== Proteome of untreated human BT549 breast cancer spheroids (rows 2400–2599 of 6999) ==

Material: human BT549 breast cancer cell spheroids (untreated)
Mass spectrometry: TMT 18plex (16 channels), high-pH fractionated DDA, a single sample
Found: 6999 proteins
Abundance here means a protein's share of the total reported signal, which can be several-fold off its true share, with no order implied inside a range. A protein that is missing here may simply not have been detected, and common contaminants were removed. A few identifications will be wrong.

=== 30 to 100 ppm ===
gene_name	accession	name
AAMDC	Q9H7C9	Mth938 domain-containing protein
ACADSB	P45954	Short/branched chain specific acyl-CoA dehydrogenase, mitochondrial
ACYP1	P07311	Acylphosphatase-1
AKAP8L	Q9ULX6	A-kinase anchor protein 8-like
ALG2	Q9H553	Alpha-1,3/1,6-mannosyltransferase ALG2
AP2A2	O94973	AP-2 complex subunit alpha-2
APOO	Q9BUR5	MICOS complex subunit MIC26
ARAF	P10398	Serine/threonine-protein kinase A-Raf
ARFIP1	P53367	Arfaptin-1
ARHGEF7	Q14155	Rho guanine nucleotide exchange factor 7
ARMC1	Q9NVT9	Armadillo repeat-containing protein 1
ATAD2	Q6PL18	ATPase family AAA domain-containing protein 2
ATG16L1	Q676U5	Autophagy-related protein 16-1
ATG7	O95352	Ubiquitin-like modifier-activating enzyme ATG7
ATL1	Q8WXF7	Atlastin-1
ATP6V1D	Q9Y5K8	V-type proton ATPase subunit D
ATXN2	Q99700	Ataxin-2
AUP1	Q9Y679	Lipid droplet-regulating VLDL assembly factor AUP1
BCAP29	Q9UHQ4	B-cell receptor-associated protein 29
BICD2	Q8TD16	Protein bicaudal D homolog 2
BIRC6	Q9NR09	Dual E2 ubiquitin-conjugating enzyme/E3 ubiquitin-protein ligase BIRC6
BPTF	Q12830	Nucleosome-remodeling factor subunit BPTF
BRD4	O60885	Bromodomain-containing protein 4
C11orf54	Q9H0W9	Ester hydrolase C11orf54
CAPZA2	P47755	F-actin-capping protein subunit alpha-2
CARS2	Q9HA77	Probable cysteine--tRNA ligase, mitochondrial
CBX8	Q9HC52	Chromobox protein homolog 8
CC2D1B	Q5T0F9	Coiled-coil and C2 domain-containing protein 1B
CCDC43	Q96MW1	Coiled-coil domain-containing protein 43
CCDC88A	Q3V6T2	Girdin
CDC42EP4	Q9H3Q1	Cdc42 effector protein 4
CDK2	P24941	Cyclin-dependent kinase 2
CHD8	Q9HCK8	Chromodomain-helicase-DNA-binding protein 8
CHRAC1	Q9NRG0	Chromatin accessibility complex protein 1
CLASP2	O75122	CLIP-associating protein 2
CLPTM1L	Q96KA5	Lipid scramblase CLPTM1L
CNOT9	Q92600	CCR4-NOT transcription complex subunit 9
COG1	Q8WTW3	Conserved oligomeric Golgi complex subunit 1
COG2	Q14746	Conserved oligomeric Golgi complex subunit 2
COG6	Q9Y2V7	Conserved oligomeric Golgi complex subunit 6
COL18A1	P39060	Collagen alpha-1(XVIII) chain
COPS6	Q7L5N1	COP9 signalosome complex subunit 6
CSNK2A1	P68400	Casein kinase II subunit alpha
CSTF1	Q05048	Cleavage stimulation factor subunit 1
CWC22	Q9HCG8	Pre-mRNA-splicing factor CWC22 homolog
DCTN4	Q9UJW0	Dynactin subunit 4
DDX56	Q9NY93	Probable ATP-dependent RNA helicase DDX56
DHX38	Q92620	Pre-mRNA-splicing factor ATP-dependent RNA helicase PRP16
DIABLO	Q9NR28	Diablo IAP-binding mitochondrial protein
DUSP3	P51452	Dual specificity protein phosphatase 3
ECI1	P42126	Enoyl-CoA delta isomerase 1, mitochondrial
EDC3	Q96F86	Enhancer of mRNA-decapping protein 3
EED	O75530	Polycomb protein EED
EEF2K	O00418	Eukaryotic elongation factor 2 kinase
EGLN1	Q9GZT9	Egl nine homolog 1
EIF2B2	P49770	Translation initiation factor eIF2B subunit beta
EIF4E	P06730	Eukaryotic translation initiation factor 4E
ELAPOR1	Q6UXG2	Endosome/lysosome-associated apoptosis and autophagy regulator 1
ELOA	Q14241	Elongin-A
ENOPH1	Q9UHY7	Enolase-phosphatase E1
EPS8	Q12929	Epidermal growth factor receptor kinase substrate 8
FAM107B	Q9H098	Protein FAM107B
FLAD1	Q8NFF5	FAD synthase
FMNL2	Q96PY5	Formin-like protein 2
FSD1	Q9BTV5	Fibronectin type III and SPRY domain-containing protein 1
GALE	Q14376	UDP-glucose 4-epimerase
GATD3B	A0A0B4J2D5	Putative glutamine amidotransferase-like class 1 domain-containing protein 3B, mitochondrial
GFUS	Q13630	GDP-L-fucose synthase
GIPC1	O14908	PDZ domain-containing protein GIPC1
GNL2	Q13823	Nucleolar GTP-binding protein 2
GNS	P15586	N-acetylglucosamine-6-sulfatase
GOLGA1	Q92805	Golgin subfamily A member 1
GOLPH3L	Q9H4A5	Golgi phosphoprotein 3-like
GPC6	Q9Y625	Glypican-6
GSDMD	P57764	Gasdermin-D
GUSB	P08236	Beta-glucuronidase
HACD3	Q9P035	Very-long-chain (3R)-3-hydroxyacyl-CoA dehydratase 3
HAX1	O00165	HCLS1-associated protein X-1
HIP1R	O75146	Huntingtin-interacting protein 1-related protein
HSD17B12	Q53GQ0	Very-long-chain 3-oxoacyl-CoA reductase
ICMT	O60725	Protein-S-isoprenylcysteine O-methyltransferase
IFI35	P80217	Interferon-induced 35 kDa protein
IFIT2	P09913	Interferon-induced protein with tetratricopeptide repeats 2
IGFBP7	Q16270	Insulin-like growth factor-binding protein 7
IREB2	P48200	Iron-responsive element-binding protein 2
IRF2BP2	Q7Z5L9	Interferon regulatory factor 2-binding protein 2
ISOC1	Q96CN7	Isochorismatase domain-containing protein 1
ITPR2	Q14571	Inositol 1,4,5-trisphosphate-gated calcium channel ITPR2
IWS1	Q96ST2	Protein IWS1 homolog
KANK2	Q63ZY3	KN motif and ankyrin repeat domain-containing protein 2
KIF2C	Q99661	Kinesin-like protein KIF2C
KRR1	Q13601	KRR1 small subunit processome component homolog
LPP	Q93052	Lipoma-preferred partner
LRSAM1	Q6UWE0	E3 ubiquitin-protein ligase LRSAM1
MAD1L1	Q9Y6D9	Mitotic spindle assembly checkpoint protein MAD1
MAPK14	Q16539	Mitogen-activated protein kinase 14
MAVS	Q7Z434	Mitochondrial antiviral-signaling protein
MBOAT7	Q96N66	Membrane-bound acylglycerophosphatidylinositol O-acyltransferase MBOAT7
MPST	P25325	3-mercaptopyruvate sulfurtransferase
MROH1	Q8NDA8	Maestro heat-like repeat-containing protein family member 1
MRPL13	Q9BYD1	Large ribosomal subunit protein uL13m
MRPL17	Q9NRX2	Large ribosomal subunit protein bL17m
MRPL28	Q13084	Large ribosomal subunit protein bL28m
MRPL47	Q9HD33	Large ribosomal subunit protein uL29m
MRPL57	Q9BQC6	Large ribosomal subunit protein mL63
MRPS35	P82673	Small ribosomal subunit protein mS35
MTA1	Q13330	Metastasis-associated protein MTA1
MTHFD2	P13995	Bifunctional methylenetetrahydrofolate dehydrogenase/cyclohydrolase, mitochondrial
MTPN	P58546	Myotrophin
MYO1D	O94832	Unconventional myosin-Id
NDUFA5	Q16718	NADH dehydrogenase [ubiquinone] 1 alpha subcomplex subunit 5
NFATC4	Q14934	Nuclear factor of activated T-cells, cytoplasmic 4
NR3C1	P04150	Glucocorticoid receptor
NUB1	Q9Y5A7	NEDD8 ultimate buster 1
NUP50	Q9UKX7	Nuclear pore complex protein Nup50
NUP54	Q7Z3B4	Nucleoporin p54
NUP58	Q9BVL2	Nucleoporin p58/p45
OCIAD1	Q9NX40	OCIA domain-containing protein 1
OPLAH	O14841	5-oxoprolinase
OSBPL2	Q9H1P3	Oxysterol-binding protein-related protein 2
OSMR	Q99650	Oncostatin-M-specific receptor subunit beta
PACS1	Q6VY07	Phosphofurin acidic cluster sorting protein 1
PALM	O75781	Paralemmin-1
PAPOLA	P51003	Poly(A) polymerase alpha
PAPSS1	O43252	Bifunctional 3'-phosphoadenosine 5'-phosphosulfate synthase 1
PATL1	Q86TB9	Protein PAT1 homolog 1
PCBD1	P61457	Pterin-4-alpha-carbinolamine dehydratase
PEX3	P56589	Peroxisomal biogenesis factor 3
PLGRKT	Q9HBL7	Plasminogen receptor (KT)
PLS1	Q14651	Plastin-1
POLDIP3	Q9BY77	Polymerase delta-interacting protein 3
POLR2H	P52434	DNA-directed RNA polymerases I, II, and III subunit RPABC3
PPP1CB	P62140	Serine/threonine-protein phosphatase PP1-beta catalytic subunit
PPP1R13L	Q8WUF5	RelA-associated inhibitor
PPP2R5E	Q16537	Serine/threonine-protein phosphatase 2A 56 kDa regulatory subunit epsilon isoform
PQBP1	O60828	Polyglutamine-binding protein 1
PUS1	Q9Y606	Pseudouridylate synthase 1 homolog
RABEP2	Q9H5N1	Rab GTPase-binding effector protein 2
RAE1	P78406	mRNA export factor RAE1
RCOR1	Q9UKL0	REST corepressor 1
RDH11	Q8TC12	Retinol dehydrogenase 11
REEP5	Q00765	Receptor expression-enhancing protein 5
RFC3	P40938	Replication factor C subunit 3
RNH1	P13489	Ribonuclease inhibitor
RPA2	P15927	Replication protein A 32 kDa subunit
RPAP3	Q9H6T3	RNA polymerase II-associated protein 3
RRAS	P10301	Ras-related protein R-Ras
RRM2	P31350	Ribonucleoside-diphosphate reductase subunit M2
RTF2	Q9BY42	Replication termination factor 2
SAMM50	Q9Y512	Sorting and assembly machinery component 50 homolog
SARS2	Q9NP81	Serine--tRNA ligase, mitochondrial
SEC23B	Q15437	Protein transport protein Sec23B
SEZ6L2	Q6UXD5	Seizure 6-like protein 2
SF1	Q15637	Splicing factor 1
SHC1	P29353	SHC-transforming protein 1
SLC35F6	Q8N357	Solute carrier family 35 member F6
SLC44A2	Q8IWA5	Choline transporter-like protein 2
SNX8	Q9Y5X2	Sorting nexin-8
SORD	Q00796	Sorbitol dehydrogenase
SPIN1	Q9Y657	Spindlin-1
SRSF5	Q13243	Serine/arginine-rich splicing factor 5
STAT6	P42226	Signal transducer and activator of transcription 6
STK38	Q15208	Serine/threonine-protein kinase 38
SURF4	O15260	Surfeit locus protein 4
SURF6	O75683	Surfeit locus protein 6
SYVN1	Q86TM6	E3 ubiquitin-protein ligase synoviolin
TBC1D13	Q9NVG8	TBC1 domain family member 13
TBL2	Q9Y4P3	Transducin beta-like protein 2
TCEAL3	Q969E4	Transcription elongation factor A protein-like 3
TEX264	Q9Y6I9	Testis-expressed protein 264
TFAP2A	P05549	Transcription factor AP-2-alpha
TFE3	P19532	Transcription factor E3
TKFC	Q3LXA3	Triokinase/FMN cyclase
TM9SF1	O15321	Transmembrane 9 superfamily member 1
TMEM109	Q9BVC6	Voltage-gated monoatomic cation channel TMEM109
TMEM33	P57088	Transmembrane protein 33
TMEM87A	Q8NBN3	Transmembrane protein 87A
TOR1AIP2	Q8NFQ8	Torsin-1A-interacting protein 2
TPBG	Q13641	Trophoblast glycoprotein
TRIM47	Q96LD4	E3 ubiquitin-protein ligase TRIM47
TSPO	P30536	Translocator protein
TTLL12	Q14166	Tubulin--tyrosine ligase-like protein 12
UBASH3B	Q8TF42	Ubiquitin-associated and SH3 domain-containing protein B
UBE2K	P61086	Ubiquitin-conjugating enzyme E2 K
UBR7	Q8N806	Putative E3 ubiquitin-protein ligase UBR7
UBXN4	Q92575	UBX domain-containing protein 4
UQCC1	Q9NVA1	Ubiquinol-cytochrome c reductase complex assembly factor 1
UQCC2	Q9BRT2	Ubiquinol-cytochrome c reductase complex assembly factor 2
UQCR10	Q9UDW1	Cytochrome b-c1 complex subunit 9
USP11	P51784	Ubiquitin carboxyl-terminal hydrolase 11
USP4	Q13107	Ubiquitin carboxyl-terminal hydrolase 4
VPS18	Q9P253	Vacuolar protein sorting-associated protein 18 homolog
VPS33A	Q96AX1	Vacuolar protein sorting-associated protein 33A
VPS51	Q9UID3	Vacuolar protein sorting-associated protein 51 homolog
VPS52	Q8N1B4	Vacuolar protein sorting-associated protein 52 homolog
WDR11	Q9BZH6	WD repeat-containing protein 11
WDR36	Q8NI36	WD repeat-containing protein 36
WDR55	Q9H6Y2	WD repeat-containing protein 55
YARS2	Q9Y2Z4	Tyrosine--tRNA ligase, mitochondrial
ZC2HC1A	Q96GY0	Zinc finger C2HC domain-containing protein 1A